== Thumpd3 – THUMP domain containing 3 in Rattus norvegicus ==

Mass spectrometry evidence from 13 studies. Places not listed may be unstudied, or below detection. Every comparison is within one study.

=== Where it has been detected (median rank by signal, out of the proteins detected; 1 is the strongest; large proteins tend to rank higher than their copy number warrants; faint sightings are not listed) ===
- spinal cord | no. 1600 of 6700 (2 studies)
- heart primordium | no. 2100 of 7200 (1 study)
- spermatids | no. 1600 of 4200 (1 study)
- spermatocytes | no. 1700 of 4300 (1 study)
- RCS cells | no. 1700 of 3400 (1 study)
- primitive heart tube | no. 2500 of 7100 (1 study)
- neurointermediate lobe of pituitary | no. 3000 of 7400 (2 studies, 2700 to 3400)
- PC12 cells | no. 2300 of 3900 (1 study)
- NR8383 cells | no. 2800 of 6000 (1 study)
- INS-1E cells | no. 4000 of 10000 (1 study)
- R28 cells | no. 2700 of 4200 (1 study)
- thymus | no. 2600 of 3800 (1 study)
- heart | no. 4600 of 6700 (1 study)

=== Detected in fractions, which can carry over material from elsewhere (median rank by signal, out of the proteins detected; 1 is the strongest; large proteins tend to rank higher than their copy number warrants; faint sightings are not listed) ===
- INS-1E cells, cytoplasm | no. 1800 of 6800 (1 study)

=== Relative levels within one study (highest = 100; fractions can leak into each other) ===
- fractions of INS-1E cells: cytoplasm 100, whole 29, nucleus 5, membranes 4

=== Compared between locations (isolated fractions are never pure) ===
- Rattus norvegicus INS-1E cells | cytoplasm vs total lysate | 2.5× higher (n=3)
- Rattus norvegicus INS-1E cells | membrane fraction vs total lysate | 8× lower (n=3)
- Rattus norvegicus INS-1E cells | nucleus vs total lysate | 5.9× lower (n=3)